N,N-Dimethylglycine

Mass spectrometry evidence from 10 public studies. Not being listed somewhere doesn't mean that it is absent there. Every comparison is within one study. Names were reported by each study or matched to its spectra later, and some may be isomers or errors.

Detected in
liver (Mus musculus) | 2 studies
liver (Rattus norvegicus) | 2 studies
liver (Homo sapiens) | 1 study
JHOC-5 cells (Homo sapiens) | 1 study
blood serum (Homo sapiens) | 1 study
cecal contents (Mus musculus with Citrobacter portucalensis) | 1 study
urine (Mus musculus) | 1 study
urine (Mus musculus with Bacteroides thetaiotaomicron with Collinsella aerofaciens with Eubacterium rectale with Parabacteroides distasonis with Edwardsiella tarda) | 1 study
urine (Mus musculus with Bacteroides thetaiotaomicron with Collinsella aerofaciens with Eubacterium rectale with Parabacteroides distasonis with Edwardsiella tarda with Clostridium sporogenes) | 1 study
urine (Mus musculus with Citrobacter portucalensis) | 1 study
cecal contents (Mus musculus with Bacteroides thetaiotaomicron) | 1 study
cecal contents (Mus musculus with Clostridium sporogenes) | 1 study
feces (Mus musculus with Bacteroides thetaiotaomicron) | 1 study
feces (Mus musculus with Clostridium sporogenes) | 1 study
lung (Mus musculus) | 1 study
cecal contents (Mus musculus) | 1 study
heart (Mus musculus) | 1 study

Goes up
Bacteroides thetaiotaomicron mono-colonization vs germ-free [cecal contents of adult male Swiss Webster mice]: 2.2-fold (n=4)
Clostridium sporogenes mono-colonization vs germ-free [cecal contents of adult male Swiss Webster mice]: 22-fold (n=4)
36 °C vs 22 °C ambient temperature for 7 days [cecal contents of mice]: 2-fold (n=10)
Bacteroides thetaiotaomicron mono-colonization vs germ-free [feces of adult male Swiss Webster mice]: 2.7-fold (n=4)
Clostridium sporogenes mono-colonization vs germ-free [feces of adult male Swiss Webster mice]: 21-fold (n=4)

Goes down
Anaerostipes sp. mono-colonization vs germ-free [cecal contents of adult male Swiss Webster mice]: 2.6-fold (n=8)